Tcf25, Transcription factor 25, Rattus norvegicus [D3ZC46]

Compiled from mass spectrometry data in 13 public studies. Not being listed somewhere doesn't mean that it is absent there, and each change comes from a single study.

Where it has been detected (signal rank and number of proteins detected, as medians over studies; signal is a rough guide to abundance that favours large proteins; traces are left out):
- INS-1E cells  #3400 of 10000 (1 study)
- submandibular gland  #2500 of 4700 (1 study)
- heart primordium  #3200 of 7200 (1 study)
- neurointermediate lobe of pituitary  #3300 of 7400 (2 studies, 1700 to 4800)
- primitive heart tube  #3300 of 7100 (1 study)
- prostate  #2500 of 3900 (1 study)
- cultured neuronal cells  #3400 of 6300 (1 study)
- INS-1 cells  #3400 of 5000 (1 study)
- hippocampus  #4600 of 8500 (2 studies, 4400 to 4700)
- NR8383 cells  #4100 of 6000 (1 study)

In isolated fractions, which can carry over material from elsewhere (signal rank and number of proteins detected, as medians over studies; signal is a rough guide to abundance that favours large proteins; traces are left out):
- INS-1E cells, cytoplasm  #1500 of 6800 (1 study)
- liver, microsomes  #1500 of 5400 (1 study)

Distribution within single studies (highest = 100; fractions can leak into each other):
- fractions of INS-1E cells: cytoplasm 100, whole 30, membranes 15, nucleus 11

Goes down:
- membrane-enriched fraction of rat L6 myoblast cell line differentiated into myotubes; 7-day myotubes vs undifferentiated myoblasts: 1.4x (n=3)

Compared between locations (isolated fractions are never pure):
- Rattus norvegicus INS-1E cells; cytoplasm vs total lysate: 2.6x higher (n=3)
- Rattus norvegicus INS-1E cells; membrane fraction vs total lysate: 2.4x lower (n=3)
- Rattus norvegicus INS-1E cells; nucleus vs total lysate: 2.7x lower (n=3)